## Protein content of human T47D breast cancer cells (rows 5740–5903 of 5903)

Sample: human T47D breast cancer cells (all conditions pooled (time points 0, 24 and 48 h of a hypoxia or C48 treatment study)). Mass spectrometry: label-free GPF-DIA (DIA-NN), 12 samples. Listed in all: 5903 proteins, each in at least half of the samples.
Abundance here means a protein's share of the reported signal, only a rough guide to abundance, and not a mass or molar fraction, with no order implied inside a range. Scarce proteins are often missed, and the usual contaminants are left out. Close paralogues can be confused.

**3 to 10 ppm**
Rho GTPase-activating protein 19 (ARHGAP19)
Cyclic AMP-dependent transcription factor ATF-7 (ATF7)
Caspase recruitment domain-containing protein 19 (CARD19)
Coiled-coil domain-containing protein 71 (CCDC71)
Centrosomal protein of 78 kDa (CEP78)
Claudin domain-containing protein 1 (CLDND1)
Protein cordon-bleu (COBL)
Cyclic AMP-responsive element-binding protein 3-like protein 4 (CREB3L4)
Diacylglycerol kinase epsilon (DGKE)
Dipeptidyl peptidase 8 (DPP8)
Dystrobrevin beta (DTNB)
tRNA-dihydrouridine(16/17) synthase [NAD(P)(+)]-like (DUS1L)
Engulfment and cell motility protein 2 (ELMO2)
Protein FAM83B (FAM83B)
Fibrosin-1-like protein (FBRSL1)
Frataxin, mitochondrial (FXN)
Glutathione hydrolase 6 (GGT6)
Alanine aminotransferase 2 (GPT2)
GRAM domain-containing protein 4 (GRAMD4)
Homeobox protein Hox-C10 (HOXC10)
Immortalization up-regulated protein (IMUP)
Laminin subunit gamma-1 (LAMC1)
Mitogen-activated protein kinase kinase kinase kinase 5 (MAP4K5)
Membrane-bound transcription factor site-1 protease (MBTPS1)
Phosphatidylinositol-3,5-bisphosphate 3-phosphatase MTMR3 (MTMR3)
Structure-specific endonuclease subunit MUS81 (MUS81)
NF-kappa-B inhibitor epsilon (NFKBIE)
Phosphofurin acidic cluster sorting protein 2 (PACS2)
Poly [ADP-ribose] polymerase 2 (PARP2)
PHD finger protein 21A (PHF21A)
Calcium-independent phospholipase A2-gamma (PNPLA8)
Pogo transposable element with KRAB domain (POGK)
Protein kinase C epsilon type (PRKCE)
Phosphatidylserine synthase 2 (PTDSS2)
Ras-related protein Rab-19 (RAB19)
Cell cycle checkpoint control protein RAD9A (RAD9A)
E3 ubiquitin-protein ligase RNF168 (RNF168)
Thialysine N-epsilon-acetyltransferase (SAT2)
Sorting nexin-21 (SNX21)
Transcription factor SOX-13 (SOX13)
Spastin (SPAST)
StAR-related lipid transfer protein 7, mitochondrial (STARD7)
Protein TASOR 2 (TASOR2)
3'-5' RNA nuclease TATDN2 (TATDN2)
TBC1 domain family member 20 (TBC1D20)
Tudor domain-containing protein 7 (TDRD7)
TGF-beta receptor type-1 (TGFBR1)
Transmembrane and ubiquitin-like domain-containing protein 2 (TMUB2)
E3 ubiquitin-protein ligase TRAF7 (TRAF7)
Trafficking protein particle complex subunit 6A (TRAPPC6A)
Triple functional domain protein (TRIO)
Tubulin--tyrosine ligase (TTL)
Thioredoxin domain-containing protein 15 (TXNDC15)
Upstream stimulatory factor 2 (USF2)
Zinc finger CCHC domain-containing protein 3 (ZCCHC3)
Zinc finger protein 330 (ZNF330)

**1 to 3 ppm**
Angiogenic factor with G patch and FHA domains 1 (AGGF1)
Ankyrin repeat domain-containing protein 2 (ANKRD2)
Adenomatous polyposis coli protein (APC)
Cyclic AMP-dependent transcription factor ATF-2 (ATF2)
B-cell lymphoma/leukemia 10 (BCL10)
Bcl-2-like protein 12 (BCL2L12)
Transcription factor IIIB 90 kDa subunit (BRF1)
Splicing factor Cactin (CACTIN)
Coiled-coil domain-containing protein 85C (CCDC85C)
Coiled-coil domain-containing protein 91 (CCDC91)
Cell growth regulator with EF hand domain protein 1 (CGREF1)
Corepressor interacting with RBPJ 1 (CIR1)
CKLF-like MARVEL transmembrane domain-containing protein 6 (CMTM6)
Cysteine sulfinic acid decarboxylase (CSAD)
CTD small phosphatase-like protein (CTDSPL)
Vitamin D 25-hydroxylase (CYP2R1)
DDB1- and CUL4-associated factor 10 (DCAF10)
Putative pre-mRNA-splicing factor ATP-dependent RNA helicase DHX32 (DHX32)
Disks large homolog 4 (DLG4)
Eukaryotic translation initiation factor 2-alpha kinase 3 (EIF2AK3)
Structure-specific endonuclease subunit EME1 (EME1)
Mitochondrial enolase superfamily member 1 (ENOSF1)
DNA excision repair protein ERCC-5 (ERCC5)
N-acetyltransferase ESCO2 (ESCO2)
Protein FAM210B, mitochondrial (FAM210B)
Protein FAM76B (FAM76B)
F-box only protein 30 (FBXO30)
Protein fem-1 homolog B (FEM1B)
GPALPP motifs-containing protein 1 (GPALPP1)
Glypican-6 (GPC6)
Protein GPR108 (GPR108)
Gasdermin-E (GSDME)
GDH/6PGL endoplasmic bifunctional protein (H6PD)
Host cell factor 2 (HCFC2)
Methyltransferase HEMK2 (HEMK2)
Homer protein homolog 3 (HOMER3)
Phosphatidylinositol 4,5-bisphosphate 5-phosphatase A (INPP5J)
Kinesin-like protein KIF13A (KIF13A)
Kinesin-like protein KIF14 (KIF14)
Kelch-like protein 11 (KLHL11)
Kelch-like protein 22 (KLHL22)
Kynurenine 3-monooxygenase (KMO)
Outer kinetochore KNL1 complex subunit KNL1 (KNL1)
Protein KTI12 homolog (KTI12)
Protein lin-54 homolog (LIN54)
Lipase maturation factor 1 (LMF1)
Mitogen-activated protein kinase 8 (MAPK8)
Alpha-1,6-mannosylglycoprotein 6-beta-N-acetylglucosaminyltransferase A (MGAT5)
Cobalamin trafficking protein CblD (MMADHC)
MSL complex subunit 3 (MSL3)
Transcription termination factor 4, mitochondrial (MTERF4)
Nuclear factor of activated T-cells 5 (NFAT5)
Nuclear factor of activated T-cells, cytoplasmic 3 (NFATC3)
Nucleoside diphosphate kinase, mitochondrial (NME4)
N-myc-interactor (NMI)
Mitochondrial coenzyme A diphosphatase NUDT8 (NUDT8)
All trans-polyprenyl-diphosphate synthase PDSS2 (PDSS2)
Polyhomeotic-like protein 2 (PHC2)
E3 SUMO-protein ligase PIAS1 (PIAS1)
Homeobox protein PKNOX1 (PKNOX1)
Pleckstrin homology domain-containing family G member 4B (PLEKHG4B)
DNA polymerase lambda (POLL)
Protein O-mannosyl-transferase 1 (POMT1)
Rab11 family-interacting protein 4 (RAB11FIP4)
Ras-related protein Rab-38 (RAB38)
Selenocysteine insertion sequence-binding protein 2 (SECISBP2)
SH3 domain-binding protein 5-like (SH3BP5L)
SID1 transmembrane family member 1 (SIDT1)
Serine/threonine-protein kinase SIK2 (SIK2)
Sialin (SLC17A5)
Solute carrier family 35 member F2 (SLC35F2)
Zinc transporter ZIP10 (SLC39A10)
Large neutral amino acids transporter small subunit 4 (SLC43A2)
Sodium/myo-inositol cotransporter (SLC5A3)
Sodium/hydrogen exchanger 7 (SLC9A7)
Telomerase-binding protein EST1A (SMG6)
Transport and Golgi organization protein 6 homolog (TANGO6)
Tandem C2 domains nuclear protein (TC2N)
Voltage-gated chloride channel TMC4 (TMC4)
Transmembrane protein 87B (TMEM87B)
Tumor necrosis factor alpha-induced protein 2 (TNFAIP2)
DNA topoisomerase 3-beta-1 (TOP3B)
TRAF3-interacting protein 1 (TRAF3IP1)
TNF receptor-associated factor 4 (TRAF4)
TSC22 domain family protein 2 (TSC22D2)
Tetratricopeptide repeat protein 33 (TTC33)
Gamma-tubulin complex component 5 (TUBGCP5)
Serine/threonine-protein kinase ULK3 (ULK3)
Regulator of nonsense transcripts 3A (UPF3A)
Ubiquitin carboxyl-terminal hydrolase 43 (USP43)
Tryptophan--tRNA ligase, mitochondrial (WARS2)
WD and tetratricopeptide repeats protein 1 (WDTC1)
YEATS domain-containing protein 2 (YEATS2)
Zinc finger and BTB domain-containing protein 11 (ZBTB11)
Zinc fingers and homeoboxes protein 1 (ZHX1)
Zinc finger protein with KRAB and SCAN domains 1 (ZKSCAN1)
Zinc finger protein 444 (ZNF444)
Zinc finger protein 806 (ZNF806)

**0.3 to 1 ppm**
Cyclic AMP-dependent transcription factor ATF-6 alpha (ATF6)
Cysteine protease ATG4A (ATG4A)
Phospholipid-transporting ATPase IC (ATP8B1)
Band 4.1-like protein 5 (EPB41L5)
Exophilin-5 (EXPH5)
Inhibitor of growth protein 1 (ING1)
Proline-rich protein 11 (PRR11)
Sodium/hydrogen exchanger 6 (SLC9A6)
Transmembrane protein 62 (TMEM62)
Zinc finger protein 511 (ZNF511)